**LOC107892351 Aldose 1-epimerase in Gossypium hirsutum**

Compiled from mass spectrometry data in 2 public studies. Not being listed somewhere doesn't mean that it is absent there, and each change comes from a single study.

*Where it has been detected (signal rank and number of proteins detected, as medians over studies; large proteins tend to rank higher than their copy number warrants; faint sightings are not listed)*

  mature pollen: #90 of 4400 (1 study)
  pollen: #130 of 810 (1 study)
  pollen, binucleate microspore stage: #1000 of 4500 (1 study)
  pollen, tetrad stage: #2300 of 4400 (1 study)
  pollen, uninucleate microspore stage: #3000 of 4400 (1 study)